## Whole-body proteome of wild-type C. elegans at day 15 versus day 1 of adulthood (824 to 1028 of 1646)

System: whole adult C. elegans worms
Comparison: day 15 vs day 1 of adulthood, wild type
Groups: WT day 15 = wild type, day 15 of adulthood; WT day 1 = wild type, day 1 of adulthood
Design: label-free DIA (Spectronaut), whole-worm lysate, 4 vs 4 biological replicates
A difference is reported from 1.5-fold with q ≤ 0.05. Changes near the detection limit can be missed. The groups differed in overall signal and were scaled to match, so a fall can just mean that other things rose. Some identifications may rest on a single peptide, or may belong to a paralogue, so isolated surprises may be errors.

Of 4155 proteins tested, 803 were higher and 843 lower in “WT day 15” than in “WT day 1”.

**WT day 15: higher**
Gene	Accession	Protein	Factor	Replicates agreeing	q
aakg-1	A0A1I6CM85	AMP-Activated protein Kinase Gamma subunit	2.3-fold	4/4	0.02
lipl-7	O17766	Lipase	2.3-fold	3/3	0.01
ttr-36	Q45EK1	TransThyretin-Related family domain	2.3-fold	4/4	0.0003
F09G8.7	P34392	Uncharacterized protein F09G8.7	2.3-fold	4/4	0.004
CELE_F52B11.5	Q9XUF0	FTH domain-containing protein	2.3-fold	3/3	0.02
C17H12.4	O45083	Carboxylesterase type B domain-containing protein	2.3-fold	4/4	0.02
nit-1	Q23384	NITrilase	2.3-fold	4/4	0.0004
natc-1	O17003	N-alpha-AcetylTransferase C complex subunit	2.3-fold	2/2	0.02
CELE_F35E12.10	O02362	CUB-like domain-containing protein	2.3-fold	4/4	0.0004
B0511.6	O61815	RNA helicase	2.3-fold	4/4	0.03
air-2	O01427	Aurora/IPL1-related protein kinase 2	2.3-fold	4/4	0.02
B0205.8	O61743	TFG domain-containing protein	2.3-fold	4/4	0.0005
uba-2	Q9NAN1	SUMO-activating enzyme subunit uba-2	2.3-fold	4/4	0.0001
CELE_H24K24.4	Q9N5L0	tRNA (uracil(54)-C(5))-methyltransferase	2.3-fold	4/4	0.0009
ttr-25	F3Y5P3	TransThyretin-Related family domain	2.3-fold	4/4	0.004
cdl-1	Q09599	Histone RNA hairpin-binding protein	2.2-fold	4/4	0.0003
CELE_F18A1.7	Q19536	Chondroitin proteoglycan 4 domain-containing protein	2.2-fold	4/4	0.001
rop-1	Q27274	RNA-binding protein RO60	2.2-fold	4/4	5e-05
lec-12	Q5ZR27	Galectin	2.2-fold	4/4	0.02
CELE_F23F1.5	O17066	Snurportin-1	2.2-fold	4/4	0.001
F26A3.7	Q93591	Uncharacterized protein F26A3.7	2.2-fold	2/2	0.03
cfim-1	Q93716	Cleavage Factor IM (CFIm) homolog	2.2-fold	4/4	0.006
ugt-31	Q86S61	UDP-GlucuronosylTransferase	2.2-fold	4/4	0.03
CELE_K06G5.1	Q9XUT9	VWFA domain-containing protein	2.2-fold	4/4	0.0001
tyr-4	O01497	TYRosinase	2.2-fold	4/4	0.0003
mog-4	O45244	Probable pre-mRNA-splicing factor ATP-dependent RNA helicase mog-4	2.2-fold	2/2	0.04
bir-1	G5EFA2	Chromosomal passenger complex protein bir-1	2.2-fold	4/4	0.006
gex-2	O44518	Cytoplasmic FMR1-interacting protein homolog	2.2-fold	4/4	0.03
CELE_T23G11.7	O45812	Vacuolar protein sorting-associated protein VTA1 homolog	2.2-fold	4/4	0.003
far-5	Q19480	Fatty Acid/Retinol binding protein	2.2-fold	4/4	0.001
C29H12.2	Q18315	Sugar phosphate transporter domain-containing protein	2.2-fold	3/3	0.0002
strl-1	O17883	Steroidogenic acute regulatory-like protein 1	2.2-fold	4/4	0.0003
ensa-1	Q9XU56	ENdoSulfine Alpha	2.2-fold	4/4	0.002
spr-2	Q18240	Suppressor of presenilin-2	2.2-fold	4/4	0.0007
C49F5.7	O17685	Acyl carrier protein	2.2-fold	4/4	0.01
nasp-2	O17687	NASP (Human Nuclear Autoantigenic Sperm Protein) homolog	2.2-fold	4/4	0.002
F37H8.5	O17861	GILT-like protein F37H8.5	2.2-fold	4/4	0.0004
Y73F4A.1	Q9XWC2	DOMON domain-containing protein Y73F4A.1	2.2-fold	4/4	0.01
clec-222	O62024	C-type LECtin	2.2-fold	4/4	0.03
dpm-1	Q9TYJ7	Dolichol Phosphate Mannosyltransferase	2.2-fold	4/4	0.008
CELE_M01G12.9	O62317	Decapping nuclease	2.2-fold	4/4	0.0001
ani-1	Q9XTT4	Anillin-like protein 1	2.2-fold	4/4	0.001
drh-3	Q93413	Dicer Related Helicase	2.2-fold	4/4	0.02
hcp-1	O76447	HoloCentric chromosome binding Protein	2.2-fold	4/4	0.0005
B0035.13	Q17437	Fungal lipase-type domain-containing protein	2.2-fold	4/4	0.03
baf-1	Q03565	Barrier-to-autointegration factor 1	2.2-fold	4/4	0.03
dig-1	Q09165	Mesocentin	2.2-fold	4/4	4e-05
CELE_W01F3.2	O62390	Uncharacterized protein	2.2-fold	4/4	0.0001
hpo-27	K8ERU3	Maestro heat-like repeat-containing protein family member 1 homolog	2.2-fold	4/4	0.003
pgp-8	G5EG03	P-GlycoProtein related	2.2-fold	4/4	0.0007
CELE_R09B3.2	O45712	RRM domain-containing protein	2.2-fold	4/4	0.009
CELE_F54E4.3	Q93786	DUF19 domain-containing protein	2.2-fold	4/4	0.01
tba-2	P34690	Tubulin alpha-2 chain	2.1-fold	4/4	0.0009
plc-4	Q21754	Phosphoinositide phospholipase C	2.1-fold	4/4	0.02
CELE_F55G11.8	Q9XUD6	CUB-like domain-containing protein	2.1-fold	4/4	0.003
teg-1	Q9NAH3	Tumorous Enhancer of Glp-1(Gf)	2.1-fold	4/4	0.002
clec-223	O17562	C-type LECtin	2.1-fold	4/4	0.001
CELE_Y57A10A.26	Q9NA74	GST N-terminal domain-containing protein	2.1-fold	4/4	4e-05
clec-146	B7WNB3	C-type LECtin	2.1-fold	4/4	0.02
CELE_Y15E3A.4	Q9U2R3	Major facilitator superfamily (MFS) profile domain-containing protein	2.1-fold	4/4	0.001
tps-2	O45380	Alpha,alpha-trehalose-phosphate synthase [UDP-forming] 2	2.1-fold	4/4	0.003
mrp-2	Q20943	ABC-type glutathione-S-conjugate transporter	2.1-fold	4/4	0.002
CELE_Y44E3A.4	Q6A573	SH3 domain-containing protein	2.1-fold	4/4	0.009
CELE_D1086.6	O17729	DUF19 domain-containing protein	2.1-fold	4/4	0.001
metl-1	Q23126	tRNA (guanine-N(7)-)-methyltransferase	2.1-fold	4/4	0.004
otub-1	Q9XVR6	Ubiquitin thioesterase otubain-like	2.1-fold	4/4	0.02
smu-1	G5EEG7	Smu-1 suppressor of mec-8 and unc-52 protein	2.1-fold	4/4	0.002
col-143	O17038	COLlagen	2.1-fold	4/4	0.02
clec-80	Q95XX5	C-type LECtin	2.1-fold	2/2	0.03
emr-1	O01971	Emerin homolog 1	2.1-fold	4/4	0.0002
lin-24	Q17410	CABIT domain-containing protein	2.1-fold	4/4	0.04
gpa-12	Q19572	Guanine nucleotide-binding protein alpha-12 subunit	2.1-fold	4/4	0.002
atg-3	Q9N369	Autophagy-related protein 3	2.1-fold	4/4	0.0007
ppt-1	Q20390	Palmitoyl-protein thioesterase 1	2.1-fold	4/4	0.03
csn-5	P91001	COP9 signalosome complex subunit 5	2.1-fold	4/4	0.002
CELE_Y54G11A.3	Q9XVZ6	RNA helicase	2.1-fold	4/4	0.05
hsp-16.48	P02513	Heat shock protein Hsp-16.48/Hsp-16.49	2.1-fold	4/4	0.0004
sma-1	G5EBH3	Spectrin beta chain	2.1-fold	4/4	0.006
C12D12.1	H2KYQ2	IgGFc_binding domain-containing protein	2.1-fold	4/4	0.002
stam-1	O01498	Signal transducing adapter molecule 1	2.1-fold	4/4	0.002
pqn-24	O01876	Prion-like-(Q/N-rich)-domain-bearing protein	2.1-fold	4/4	0.01
CELE_F52C12.6	B5WWL2	non-specific serine/threonine protein kinase	2.1-fold	4/4	0.008
acly-2	P90731	ATP-citrate synthase	2.1-fold	4/4	0.0003
dod-23	Q20615	Downstream Of DAF-16 (Regulated by DAF-16)	2.1-fold	4/4	0.007
akt-1	Q17941	Serine/threonine-protein kinase akt-1	2.1-fold	4/4	0.001
thoc-2	Q18033	THO Complex (Transcription factor/nuclear export) subunit	2.1-fold	4/4	0.005
gcp-2.1	P91406	Glutamate carboxypeptidase 2 homolog	2.1-fold	4/4	0.0002
inx-5	Q23027	Innexin-5	2.1-fold	4/4	0.006
CELE_Y9C12A.1	Q9N4P4	Tumor protein p53-inducible protein 11	2.1-fold	4/4	0.01
natb-1	Q965S3	N-terminal AceTyltransferase B (NatB) complex, catalytic subunit, homolog	2.1-fold	4/4	0.002
scc-3	Q19555	Cohesin subunit scc-3	2.1-fold	4/4	0.003
atg-18	O16466	Autophagy-related protein 18	2.1-fold	4/4	0.02
CELE_K11D12.13	Q4R127	BPTI/Kunitz inhibitor domain-containing protein	2.1-fold	4/4	0.001
vps-60	O16458	Related to yeast Vacuolar Protein Sorting factor	2-fold	4/4	0.0008
npp-22	Q8I4N3	Nucleoporin ndc-1	2-fold	4/4	0.002
spon-1	Q19305	SPONdin (Extracellular matrix glycoprotein) family	2-fold	4/4	0.008
fnta-1	O44501	FarNesylTransferase, Alpha subunit	2-fold	4/4	0.0005
ttr-59	H2KYJ2	TransThyretin-Related family domain	2-fold	4/4	0.0005
nsun-5	Q9NAA7	26S rRNA (cytosine-C(5))-methyltransferase nsun-5	2-fold	4/4	0.002
ttr-24	Q9XXR4	TransThyretin-Related family domain	2-fold	4/4	0.0002
C02B10.3	O44443	EGF-like domain-containing protein C02B10.3	2-fold	4/4	0.007
rap-1	Q18246	Ras-related protein Rap-1	2-fold	4/4	0.003

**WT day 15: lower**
Gene name	Accession	Protein name	Factor	Replicates agreeing	q
mrpl-45	Q95Y71	Large ribosomal subunit protein mL45	2.3-fold	4/4	0.004
pges-2	Q21925	ProstaGlandin E Synthase homolog	2.3-fold	3/3	0.002
clec-1	Q22966	C-type LECtin	2.3-fold	4/4	0.01
mrps-6	O61791	Mitochondrial Ribosomal Protein, Small	2.3-fold	3/3	0.02
B0250.5	Q9XTI0	Probable 3-hydroxyisobutyrate dehydrogenase, mitochondrial	2.3-fold	4/4	0.0001
gst-27	Q9NAB3	Glutathione S-Transferase	2.3-fold	4/4	0.001
CELE_Y7A5A.1	Q9XVZ2	Delta(24)-sterol reductase	2.3-fold	4/4	0.0002
CELE_K07E3.4	Q21284	formate--tetrahydrofolate ligase	2.3-fold	4/4	0.0005
aagr-1	Q19004	Acid Alpha Glucosidase Relate	2.3-fold	4/4	0.003
vig-1	H2KYR1	VIG (Drosophila Vasa Intronic Gene) ortholog	2.3-fold	4/4	0.002
cor-1	Q21624	Coronin-like protein cor-1	2.3-fold	4/4	0.0008
CELE_F49H12.5	Q9N5S7	Thioredoxin domain-containing protein	2.3-fold	4/4	0.0008
ctsa-3.1	P52716	Serine carboxypeptidase ctsa-3.1	2.3-fold	4/4	0.002
mrps-22	Q9U3Q0	Mitochondrial Ribosomal Protein, Small	2.2-fold	4/4	0.0002
CELE_F57C2.5	O62265	Strictosidine synthase conserved region domain-containing protein	2.2-fold	4/4	0.005
gst-5	Q09596	Probable glutathione S-transferase 5	2.2-fold	4/4	0.002
rpl-23A.1	P48162	Large ribosomal subunit protein uL23A	2.2-fold	4/4	0.0003
asp-2	Q86NE0	ASpartyl Protease	2.2-fold	4/4	0.0005
CELE_Y105C5B.5	Q9U315	DUF4440 domain-containing protein	2.2-fold	4/4	0.003
glh-1	P34689	ATP-dependent RNA helicase glh-1	2.2-fold	4/4	0.0002
nuo-4	Q21233	NADH dehydrogenase [ubiquinone] 1 alpha subcomplex subunit 10, mitochondrial	2.2-fold	4/4	0.0001
lec-9	G5EC10	Galectin	2.2-fold	4/4	0.0002
dbt-1	Q23571	Lipoamide acyltransferase component of branched-chain alpha-keto acid dehydrogenase complex, mitochondrial	2.2-fold	4/4	0.0002
csq-1	Q20203	Calsequestrin	2.2-fold	4/4	0.0006
hxk-2	Q9XU15	Phosphotransferase	2.2-fold	4/4	0.003
gana-1	Q21801	GAlactosidase/N-Acetylgalactosaminidase	2.2-fold	4/4	0.02
nduf-5	Q9N3D9	NADH Ubiquinone oxidoreductase Fe-S protein	2.2-fold	4/4	6e-05
mce-1	G5EEG4	Methylmalonyl-CoA Epimerase	2.2-fold	4/4	0.0003
C46A5.6	Q18650	Uncharacterized protein	2.2-fold	4/4	0.01
rps-9	Q20228	Small ribosomal subunit protein uS4	2.2-fold	4/4	0.0001
CELE_R04B5.5	Q21702	Sorbitol dehydrogenase	2.2-fold	4/4	0.004
CELE_F56D3.1	Q20877	Apple domain-containing protein	2.2-fold	4/4	0.0002
C02B10.4	O44444	RRM domain-containing protein	2.2-fold	4/4	0.0002
cysl-1	Q93244	Cysteine synthase 1	2.2-fold	4/4	0.0001
hach-1	Q19278	3-hydroxyisobutyryl-CoA hydrolase, mitochondrial	2.2-fold	4/4	0.0002
C29F7.3	O17622	UMP-CMP kinase 1	2.2-fold	4/4	0.0003
rps-0	P46769	Small ribosomal subunit protein uS2	2.2-fold	4/4	0.0005
art-1	Q9N5Y2	Probable very-long-chain enoyl-CoA reductase art-1	2.2-fold	4/4	0.0001
CELE_Y57E12AL.6	Q9N336	Uncharacterized protein	2.2-fold	4/4	0.0005
lbp-5	O01814	Fatty acid-binding protein homolog 5	2.2-fold	4/4	0.002
CELE_Y41D4B.11	Q95Y11	DUF1014-domain-containing protein	2.2-fold	2/2	0.05
dhp-2	Q18677	Dihydropyrimidinase 2	2.2-fold	4/4	0.005
tfg-1	Q9U1W1	Protein tfg-1	2.2-fold	4/4	0.0003
atp-4	O16517	ATP synthase subunit	2.2-fold	4/4	6e-05
tsn-1	Q19328	Tudor Staphylococcal Nuclease homolog	2.2-fold	4/4	8e-05
hsp-6	P11141	Heat shock protein hsp-6	2.2-fold	4/4	0.0007
rpl-23	P48158	Large ribosomal subunit protein uL14	2.2-fold	4/4	0.0007
F46H5.3	Q10454	Probable arginine kinase F46H5.3	2.2-fold	4/4	8e-05
alh-9	P46562	Putative aldehyde dehydrogenase family 7 member A1 homolog	2.2-fold	4/4	4e-05
C02G6.2	Q17593	Insulin-degrading enzyme	2.2-fold	4/4	0.009
C25H3.9	H2KYV1	NADH dehydrogenase [ubiquinone] 1 beta subcomplex subunit 5, mitochondrial	2.2-fold	4/4	0.003
dhs-13	O16619	DeHydrogenases, Short chain	2.2-fold	4/4	0.002
idhg-1	Q20049	Isocitrate dehydrogenase	2.2-fold	4/4	0.001
C16A3.5	Q18036	NADH dehydrogenase [ubiquinone] 1 beta subcomplex subunit 9	2.1-fold	4/4	0.0003
mrps-23	P34748	Small ribosomal subunit protein mS23	2.1-fold	4/4	0.02
idha-1	Q93714	Probable isocitrate dehydrogenase [NAD] subunit alpha, mitochondrial	2.1-fold	4/4	0.0003
cka-1	A0A061AIW1	Choline Kinase A	2.1-fold	4/4	0.03
mrps-17	Q11189	Small ribosomal subunit protein uS17m	2.1-fold	4/4	0.0003
dsc-4	G5ECG7	Microsomal triglyceride transfer protein homolog	2.1-fold	4/4	0.001
CELE_K02F3.9	Q21151	DUF148 domain-containing protein	2.1-fold	4/4	0.008
CELE_Y69A2AR.3	Q95XG6	NADH dehydrogenase [ubiquinone] flavoprotein 3, mitochondrial	2.1-fold	4/4	0.01
sec-61	G3MU88	Yeast SEC homolog	2.1-fold	4/4	0.0001
ppfr-1	G5ECH5	Serine/threonine-protein phosphatase 4 regulatory subunit 1	2.1-fold	4/4	0.03
CELE_R07E4.3	Q21817	Cytochrome b-c1 complex subunit 8	2.1-fold	4/4	0.002
ugt-46	Q10941	Putative UDP-glucuronosyltransferase ugt-46	2.1-fold	4/4	0.003
ndus-8	Q22619	Probable NADH dehydrogenase [ubiquinone] iron-sulfur protein 8, mitochondrial	2.1-fold	4/4	0.03
dtmk-1	Q22018	Thymidylate kinase	2.1-fold	4/4	0.006
mop-25.1	Q21643	MO25 (MOuse embryo scaffolding Protein) homolog	2.1-fold	4/4	0.007
CELE_F55H12.4	P90889	DB domain-containing protein	2.1-fold	4/4	0.02
asp-5	O01532	ASpartyl Protease	2.1-fold	4/4	6e-05
upb-1	Q19437	UreidoPropionase Beta	2.1-fold	4/4	0.0003
pcp-1	P34610	Putative serine protease pcp-1	2.1-fold	2/2	0.03
ldp-1	Q9GZE9	Lipid droplet localized protein	2.1-fold	4/4	0.001
pes-9	O18000	Patterned Expression Site	2.1-fold	4/4	0.0006
cpna-1	H2KYS8	Copine family protein 1	2.1-fold	4/4	0.01
mccc-2	P34385	Probable methylcrotonoyl-CoA carboxylase beta chain, mitochondrial	2.1-fold	4/4	0.0002
CELE_T02G5.7	Q22101	Acetyl-CoA C-acetyltransferase	2.1-fold	4/4	0.0001
C18B2.3	Q18074	Uncharacterized protein	2.1-fold	4/4	0.005
cts-1	P34575	Probable citrate synthase, mitochondrial	2.1-fold	4/4	0.0004
CELE_T13F3.6	O18089	T20D4.11-like domain-containing protein	2.1-fold	4/4	0.0003
vbh-1	Q95XY1	Vasa-and Belle-like Helicase	2.1-fold	4/4	0.0006
sca-1	G5EEK8	Calcium-transporting ATPase	2.1-fold	4/4	0.0003
CELE_Y45F10B.13	G5EDA8	Chitin-binding type-2 domain-containing protein	2.1-fold	4/4	0.002
CELE_ZK809.3	Q23597	NADH dehydrogenase [ubiquinone] 1 beta subcomplex subunit 6	2.1-fold	4/4	0.002
ddo-2	Q19564	D-aspartate oxidase 2	2.1-fold	4/4	0.05
gst-39	Q9NAB0	Glutathione S-Transferase	2.1-fold	4/4	0.001
mif-1	Q9U228	MIF (Macrophage migration Inhibitory Factor) related	2.1-fold	4/4	0.0001
CELE_ZK1320.9	Q09657	Acetyl-CoA hydrolase	2.1-fold	4/4	0.02
dnj-7	P91189	DNaJ domain (Prokaryotic heat shock protein)	2.1-fold	4/4	0.02
gldi-11	Q23525	SURF6 homolog gldi-11	2.1-fold	4/4	0.0007
CELE_K11H12.8	P91373	Growth hormone-inducible transmembrane protein	2.1-fold	4/4	0.0009
CELE_R09B3.3	O45713	RRM domain-containing protein	2.1-fold	4/4	0.004
ads-1	O45218	Alkyldihydroxyacetonephosphate synthase	2.1-fold	4/4	0.002
sql-1	D0Z5P0	Suppressor of gpa-3QL dye-filling defect	2.1-fold	4/4	0.003
M142.8	Q5WRN3	Protein-lysine N-methyltransferase M142.8	2.1-fold	3/3	0.02
sec-23	Q9U2Z1	Yeast SEC homolog	2.1-fold	4/4	0.001
ugt-1	Q17403	UDP-GlucuronosylTransferase	2.1-fold	4/4	0.007
fum-1	O17214	Probable fumarate hydratase, mitochondrial	2.1-fold	4/4	0.0004
ctps-1	G5EC98	CTP synthase	2.1-fold	4/4	0.0008
CELE_R193.2	Q9N5F6	VWFA domain-containing protein	2.1-fold	4/4	0.01
rps-24	Q1XFY9	Ribosomal Protein, Small subunit	2-fold	4/4	0.0001
cgh-1	Q95YF3	ATP-dependent RNA helicase cgh-1	2-fold	4/4	0.002
B0564.2	Q17527	Fe2OG dioxygenase domain-containing protein	2-fold	3/3	0.03